# CHLRE_17g710800v5 (NIF system FeS cluster assembly NifU C-terminal domain-containing protein) in Chlamydomonas reinhardtii

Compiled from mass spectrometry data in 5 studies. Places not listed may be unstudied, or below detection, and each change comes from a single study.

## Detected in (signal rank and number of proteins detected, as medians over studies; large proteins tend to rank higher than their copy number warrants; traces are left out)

- cultured cells | rank 2000 of 6200 (4 studies, 1400 to 2500)

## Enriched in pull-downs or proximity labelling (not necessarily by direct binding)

- anti-HA pull-downs of plastid ribosomes (uL5c-HA) from Chlamydomonas reinhardtii CC-1690 cells vs anti-HA pull-downs from Chlamydomonas reinhardtii CC-1690 cells without HA-tagged protein | uL5c-HA pull-down vs untagged control, both at 25 °C | quantified only in L5-HA 25C (n=3)
- anti-HA pull-downs of plastid ribosomes (uL5c-HA) from Chlamydomonas reinhardtii CC-1690 cells vs anti-HA pull-downs from Chlamydomonas reinhardtii CC-1690 cells without HA-tagged protein | uL5c-HA pull-down vs untagged control, both after 180 min at 40 °C | quantified only in L5-HA 180 min heat (n=3)